**klp-18 Kinesin motor domain-containing protein in Caenorhabditis elegans**

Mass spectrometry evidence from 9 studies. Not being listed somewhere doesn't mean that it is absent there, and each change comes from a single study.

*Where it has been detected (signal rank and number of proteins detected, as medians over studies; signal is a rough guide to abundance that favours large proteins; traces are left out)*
• young adult: rank 2300 of 5200 (2 studies, 1500 to 3100)
• whole animal: rank 2600 of 5500 (2 studies, 2400 to 2800)
• whole organism: rank 2500 of 4500 (3 studies, 1700 to 2800)
• whole body: rank 3100 of 5100 (2 studies, 2800 to 3400)